**CELE_Y76A2B.5 (Methylmalonic aciduria and homocystinuria type D homolog, mitochondrial) in Caenorhabditis elegans [Q9XWC9]**

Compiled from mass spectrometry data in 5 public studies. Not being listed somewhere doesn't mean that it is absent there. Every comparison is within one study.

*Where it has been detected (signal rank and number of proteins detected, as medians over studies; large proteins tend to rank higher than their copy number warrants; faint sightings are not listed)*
young adult  no. 3300 of 5200 (2 studies, 3200 to 3400)
whole animal  no. 4100 of 6000 (1 study)

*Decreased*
whole L1 larvae of Caenorhabditis elegans (wild type N2) | UV-B (60 mJ/cm2, 6 h) vs mock treatment | 3.7-fold (n=5)
whole L1 larvae of Caenorhabditis elegans lin-52(n771) mutants | UV-B (60 mJ/cm2, 6 h) vs mock treatment | 2.8-fold (n=5)
1-day-old adult Caenorhabditis elegans sek-1 mutant worms | cisplatin (300 ug/ml, 6 h) vs untreated, in sek-1 mutants | 1.4-fold (n=4)

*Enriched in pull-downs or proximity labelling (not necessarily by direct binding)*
streptavidin pull-downs of biotinylated proteins from whole Caenorhabditis elegans animals | DAF-16::TurboID pull-down vs control line pull-down, wild-type background | quantified only in DAF-16 wild type (n=3)
streptavidin pull-downs of biotinylated proteins from whole Caenorhabditis elegans animals | DAF-16::TurboID pull-down in daf-2(e1370) vs control line pull-down | quantified only in DAF-16 daf-2 (n=3)